DLG5 – Disks large homolog 5 in Homo sapiens (entries 1 to 199 of 399)

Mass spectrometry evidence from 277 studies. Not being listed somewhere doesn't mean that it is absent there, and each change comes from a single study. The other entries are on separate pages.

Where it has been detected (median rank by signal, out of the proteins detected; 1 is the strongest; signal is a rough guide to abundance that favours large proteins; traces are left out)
  ARPE-19 cells; #660 of 8300 (1 study)
  iPSC-derived neural cells; #990 of 8300 (1 study)
  cardiac microtissue; #680 of 3300 (1 study)
  iPSC-derived dopaminergic neurons; #1100 of 8800 (1 study)
  A-498 cells; #1200 of 7400 (1 study)
  fibroblasts (Homo sapiens with Murine respirovirus); #1200 of 7300 (1 study)
  HBEC3-KT cells; #1000 of 4600 (1 study)
  NCI-H1568 cells; #1300 of 7200 (1 study)
  head and neck squamous cell carcinoma tumor; #1500 of 9200 (1 study)
  foreskin fibroblasts; #1500 of 7200 (1 study)
  LM2 cells; #1500 of 7400 (1 study)
  HFFF2 cells; #1500 of 6700 (1 study)
  kidney tubular epithelial cells; #1800 of 9200 (1 study)
  CD8+ T cell clones; #1000 of 2800 (1 study)
  urothelial cells (Homo sapiens with BK polyomavirus); #1600 of 7500 (1 study)
  urothelial cells; #1600 of 7500 (1 study)
  BT-20 cells; #1900 of 8100 (1 study)
  iPSC-derived neuronal cells; #1900 of 7600 (1 study)
  1BR3-hTERT cells; #1800 of 7400 (1 study)
  renal proximal tubular epithelial cells; #1900 of 7500 (1 study)
  HaCaT cells (Homo sapiens with Human alphaherpesvirus 1); #1700 of 5800 (1 study)
  mesenchymal stem cells; #1800 of 6900 (2 studies)
  cervical squamous cell carcinoma cells; #1800 of 6300 (1 study)
  Ishikawa cells; #1900 of 6800 (1 study)
  renal proximal tubular epithelial cells (Homo sapiens with BK polyomavirus); #2000 of 7500 (1 study)
  cultured breast cell line; #1900 of 6900 (1 study)
  fibroblasts (Homo sapiens with Human betaherpesvirus 5); #1900 of 6900 (1 study)
  placental villi; #1300 of 3200 (1 study)
  valve interstitial cells; #2000 of 7600 (1 study)
  HFFF2 cells (Homo sapiens with Human betaherpesvirus 5); #1900 of 6800 (1 study)
  SK-BR-3 cells; #1800 of 5700 (2 studies, 1100 to 2400)
  mesangial cells; #2000 of 6800 (1 study)
  A549 cells (Homo sapiens with Simian adenovirus Y25 with Severe acute respiratory syndrome coronavirus 2); #1900 of 6400 (1 study)
  U2OS cells; #2100 of 7600 (7 studies, 1300 to 6000)
  embryoid bodies; #2100 of 7200 (1 study)
  HFFF-TERT fibroblasts (Homo sapiens with human cytomegalovirus); #1900 of 5800 (1 study)
  placental villi (Homo sapiens with Zika virus); #1400 of 3200 (1 study)
  hTERT RPE-1 cells; #2200 of 7800 (2 studies, 890 to 3600)
  TIG-3 cells; #2100 of 6700 (1 study)
  A549-ACE2 cells; #2100 of 6300 (1 study)
  MDA-MB-468 cells; #2200 of 6700 (3 studies, 2200 to 2500)
  HT-1080 cells; #2500 of 8500 (2 studies, 2300 to 2600)
  HFFF-TERT fibroblasts; #2200 of 6900 (2 studies, 1400 to 3100)
  N/TERT-1 keratinocytes; #2200 of 6900 (1 study)
  HFFF-TERT fibroblasts (Homo sapiens with Vaccinia virus); #2200 of 6900 (2 studies, 1400 to 3000)
  A549-hACE2 cells (Homo sapiens with Severe acute respiratory syndrome coronavirus 2); #2200 of 6700 (1 study)
  SK-MEL-147 cells; #2400 of 8000 (1 study)
  NCI-H1975 cells; #2400 of 7900 (1 study)
  BLM cells; #2400 of 7700 (1 study)
  A549-hACE2 cells; #2200 of 6700 (1 study)
  D283 Med cells; #2700 of 9600 (1 study)
  bronchial epithelial cells (Homo sapiens with Severe acute respiratory syndrome coronavirus 2); #2000 of 5400 (1 study)
  bronchial epithelial cells (Homo sapiens with Severe acute respiratory syndrome-related coronavirus); #2100 of 5400 (1 study)
  HFFF-TERT fibroblasts (Homo sapiens with Human betaherpesvirus 5); #2400 of 7000 (2 studies, 2200 to 2500)
  bronchial epithelial cells; #2100 of 5500 (1 study)
  fibroblasts; #2500 of 7000 (4 studies, 1300 to 3200)
  NCI-H2030 cells; #2600 of 7900 (1 study)
  SCaBER cells; #2200 of 5400 (1 study)
  induced neurons; #2600 of 7600 (3 studies, 2300 to 4300)
  1321N1 cells; #3200 of 11000 (1 study)
  HMC3 cells; #2800 of 8200 (1 study)
  SNU-C5 cells (Homo sapiens with Escherichia coli); #2900 of 9100 (1 study)
  SUM159PT cells; #2400 of 6000 (4 studies, 680 to 3000)
  LPS141 cells; #2900 of 8200 (1 study)
  HaCaT cells; #2900 of 8400 (3 studies, 1700 to 5500)
  NCI-H292 cells; #2500 of 6000 (1 study)
  MCF7 and T47D cells; #2700 of 7400 (1 study)
  keratinocytes; #2100 of 4400 (2 studies, 1700 to 2600)
  MFM223 and MDA-MB-231 cells; #2700 of 6900 (1 study)
  BT-549 cells; #2700 of 7000 (3 studies, 2600 to 3300)
  SNU-C5 cells; #3000 of 8000 (1 study)
  Hs 578T cells; #2500 of 5600 (2 studies, 2300 to 2700)
  T47D cells; #2600 of 5700 (4 studies, 2200 to 3800)
  giant cell tumor of bone cells; #2900 of 7000 (1 study)
  fibroblasts (Homo sapiens with human cytomegalovirus); #2800 of 6600 (1 study)
  pericytes (Homo sapiens with Severe acute respiratory syndrome coronavirus 2); #2800 of 6500 (1 study)
  ERα-CALUX cells; #2400 of 4700 (1 study)
  MRC-5 cells (Homo sapiens with Simian adenovirus Y25 with Severe acute respiratory syndrome coronavirus 2); #2700 of 5900 (1 study)
  pericytes (Homo sapiens with Human immunodeficiency virus 1 with Severe acute respiratory syndrome coronavirus 2); #2900 of 6500 (1 study)
  MRC-5 cells; #2800 of 5900 (1 study)
  pericytes; #2900 of 6500 (1 study)
  A549 cells; #3000 of 6900 (15 studies, middle half 2300 to 3700)
  BeWo b30 cells; #2300 of 4000 (1 study)
  MDA-MB-231 cells; #3000 of 6800 (10 studies, middle half 3000 to 4600)
  A431 cells; #3300 of 8000 (2 studies, 2200 to 4300)
  bone marrow mesenchymal stem cells; #3100 of 7100 (1 study)
  low-grade serous ovarian carcinoma cell lines; #2700 of 5500 (1 study)
  MCF7 cells; #3100 of 6900 (13 studies, middle half 2800 to 3800)
  Panc 10.05 cells; #2700 of 5500 (1 study)
  AsPC-1 cells; #3100 of 6700 (1 study)
  luminal progenitor cells; #2900 of 5800 (1 study)
  osteoblasts; #3200 of 7100 (1 study)
  A549-ACE2 cells (Homo sapiens with Severe acute respiratory syndrome coronavirus 2); #3000 of 6000 (2 studies, 2000 to 3900)
  MDA-MB-231-LM2 cells; #2900 of 5600 (1 study)
  LS180 cells; #4000 of 11000 (1 study)
  A549 cells (Homo sapiens with Influenza B virus); #2800 of 5300 (1 study)
  22Rv1 cells; #3300 of 7300 (1 study)
  RKO cells; #3000 of 6100 (2 studies, 2700 to 3400)
  iPSC-derived retinal pigment epithelium; #3400 of 7600 (1 study)
  A549 cells (Homo sapiens with Influenza A virus); #3600 of 8600 (3 studies, 1500 to 3700)
  breast tumor; #2600 of 4400 (2 studies, 2000 to 3200)
  SH-SY5Y cells; #3800 of 9400 (5 studies, 2800 to 6700)
  BT-474 cells; #3200 of 5800 (4 studies, 2000 to 6000)
  HAP1 cells; #3900 of 8500 (2 studies, 3600 to 4100)
  PC-3 cells; #3500 of 6900 (7 studies, 1900 to 4500)
  BJ-5ta cells; #3400 of 6400 (1 study)
  embryonic stem cells; #4000 of 9000 (3 studies, 3400 to 4600)
  induced pluripotent stem cells; #3800 of 7900 (6 studies, 1800 to 6600)
  HEK293 cells; #3800 of 8100 (5 studies, 1900 to 5600)
  sperm; #3200 of 5600 (2 studies, 1400 to 4900)
  skin fibroblasts; #3000 of 4900 (4 studies, 1700 to 5700)
  Huh7 cells; #4400 of 10000 (2 studies, 3800 to 4900)
  osteosarcoma cells; #3600 of 7100 (1 study)
  cortical organoids; #3400 of 6100 (1 study)
  prostate cancer cells; #4000 of 8400 (2 studies, 3800 to 4300)
  A375 cells; #4200 of 9000 (1 study)
  prefrontal cortex; #4100 of 8500 (1 study)
  iPSC-derived cortical neurons; #3300 of 5500 (2 studies, 2700 to 3900)
  soleus muscle; #3400 of 5800 (1 study)
  dermal fibroblasts; #3800 of 7200 (2 studies, 3500 to 4200)
  HCT116 cells; #3900 of 7300 (8 studies, middle half 3500 to 4100)
  SK-MEL-2 cells; #4200 of 8000 (1 study)
  iPSC-derived neurons; #3900 of 6900 (3 studies, 3600 to 4200)
  NB1 cells; #4300 of 8300 (2 studies, 2300 to 6400)
  iPSC-derived astrocytes; #4000 of 6900 (3 studies, 2200 to 4100)
  cerebral organoids; #4100 of 7200 (2 studies, 3200 to 5000)
  PANC-1 cells; #4000 of 6800 (2 studies, 3200 to 4800)
  iPSC-derived cardiomyocytes; #4500 of 8600 (2 studies, 3300 to 5600)
  craniopharyngioma; #3500 of 5300 (1 study)
  MCF10A cells; #4000 of 6800 (4 studies, 2100 to 4900)
  tumor; #3900 of 6200 (1 study)
  Flp-In 293 cells; #4300 of 7700 (1 study)
  T24 cells; #4300 of 7700 (2 studies, 2900 to 5800)
  A549 cells (Homo sapiens with Human adenovirus C serotype 5); #3700 of 5600 (1 study)
  retinal pigment epithelium; #4200 of 7100 (1 study)
  HT-29 cells; #4200 of 7100 (2 studies, 3300 to 5100)
  MD55A3 cells; #4400 of 7700 (1 study)
  adrenal gland; #4200 of 6900 (2 studies, 3800 to 4500)
  glioblastoma cells; #4700 of 8700 (2 studies, 3000 to 6300)
  U251 cells; #3600 of 5200 (1 study)
  esophagus; #3900 of 6000 (1 study)
  neural progenitor cells; #4400 of 7500 (2 studies, 3800 to 5000)
  medulloblastoma; #4700 of 8200 (1 study)
  medulloblastoma tumor; #4800 of 8300 (1 study)
  HFF-1 cells; #4500 of 7200 (2 studies, 3600 to 5400)
  MIA PaCa-2 cells; #4900 of 8600 (1 study)
  VL-17A cells; #4200 of 6100 (1 study)
  LNCaP AI cells; #4500 of 6700 (1 study)
  OECM-1 cells; #4400 of 6700 (1 study)
  HepG2 cells; #5000 of 8300 (2 studies, 4800 to 5200)
  SaOS-2 cells; #4600 of 7000 (1 study)
  HEK293T cells; #4800 of 7700 (4 studies, 1900 to 6400)
  KBM-7 cells; #4800 of 7500 (1 study)
  colorectal cancer organoids; #4400 of 6400 (1 study)
  SU.86.86 cells; #5000 of 7900 (1 study)
  SK-MEL-28 cells; #5800 of 11000 (1 study)
  Merkel cell carcinoma xenograft tumor (Homo sapiens with Mus musculus); #5800 of 11000 (1 study)
  NCI-H929 cells; #5200 of 8500 (1 study)
  MAST109 cells; #5300 of 8700 (1 study)
  Mast97 cells; #5300 of 8700 (1 study)
  Flp-In T-REx 293 cells; #5200 of 8300 (1 study)
  iPSC-derived astrocytes (Homo sapiens with JC polyomavirus); #5100 of 7600 (1 study)
  SW1463 cells; #5400 of 8600 (1 study)
  cancer cell lines; #5000 of 7300 (1 study)
  LS1034 cells; #5200 of 7900 (1 study)
  KCNR cells; #5500 of 8700 (1 study)
  NCI-H660 cells; #5800 of 9500 (1 study)
  Caco-2 cells (Homo sapiens with Severe acute respiratory syndrome coronavirus 2); #5100 of 7400 (1 study)
  SW480 cells; #5700 of 8500 (3 studies, 2600 to 6100)
  KYSE-270 cells; #5600 of 8300 (1 study)
  DLD-1 cells; #5900 of 8900 (3 studies, 870 to 6400)
  aortic endothelial cells; #5900 of 8600 (1 study)
  cultured cancer cells; #5800 of 8300 (1 study)
  HUVEC; #5900 of 8500 (3 studies, 3900 to 6400)
  HEK293 Flp-In cells; #5900 of 8400 (1 study)

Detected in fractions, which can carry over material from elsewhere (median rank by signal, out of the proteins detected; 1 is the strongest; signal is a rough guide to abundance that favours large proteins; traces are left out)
  fibroblasts, organelles; #520 of 6700 (1 study)
  PC-3 cells, membranes; #450 of 4600 (1 study)
  fibroblasts, organelles (Homo sapiens with Murine respirovirus); #540 of 6700 (1 study)
  fibroblasts, nucleus; #770 of 6600 (1 study)
  fibroblasts, nucleus (Homo sapiens with Murine respirovirus); #800 of 6600 (1 study)
  A549 cells, early endosomes (Homo sapiens with Influenza A virus); #1100 of 7400 (1 study)
  RPE1 cells, chromatin; #860 of 4600 (1 study)
  MCF-12F cells, mitochondria; #620 of 2100 (1 study)
  fibroblasts, cytosol; #1200 of 6100 (1 study)
  fibroblasts, cytosol (Homo sapiens with Murine respirovirus); #1300 of 5900 (1 study)

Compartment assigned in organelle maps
  nucleus (UniProt gives cell junction and cell membrane); U2OS cells, CFBE41o- cells

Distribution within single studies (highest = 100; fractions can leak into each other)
  biliary tract cancer cell lines 100, thyroid cancer cells 76, urinary tract cancer cells 72, upper aerodigestive tract cancer cell lines 71, down to haematopoietic and lymphoid cancer cell lines 20
  SK-BR-3 cells 100, HCC1187 cells 84, MCF7 cells 73, HCC1954 cells 60, down to HCC1569 cells 45
  T47D cells 100, MCF7 cells 74, BT-20 cells 62, SUM149PT cells 61, down to CAL-51 cells 45
  SUM185PE cells 100, MDA-MB-468 cells 65, MDA-MB-453 cells 46, MDA-MB-231 cells 45, down to HCC1599 cells 40
  induced pluripotent stem cells 100, HT-29 cells 60, RKO cells 57
  TALL-104 cells 100, MOLT-16 cells 70, MOLT-17 cells 68, COG-LL-332h cells 60, down to MHH-CALL-3 cells 13
  RPE1 cells 100, U2OS cells 58, HCT116 cells 32, HEK293T cells 14
  MCF7 cells 100, A431 cells 80, NCI-H1975 cells 68, BLM cells 66, down to SK-MEL-2 cells 24
  Panc 10.05 cells 100, AsPC-1 cells 95, PANC-1 cells 73, MIA PaCa-2 cells 32, down to HPAC cells 6
  fractions of HEK293T cells: REEP5-positive ER membrane vesicles 100, microsomes 28, whole 19
  fractions of HEK293T cells: SEC61b-positive ER membrane vesicles 100, microsomes 54, whole 47

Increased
  dexamethasone (1 µM, 48 h) vs untreated — human A549 lung adenocarcinoma cells — 1.5x (n=4)
  cortical organoids (IDMA medium) vs undifferentiated iPSCs — 10-week cortical organoids differentiated from human induced pluripotent stem cells vs human induced pluripotent stem cells (UCLiOO017-A-1 line) — 3.9x (n=3)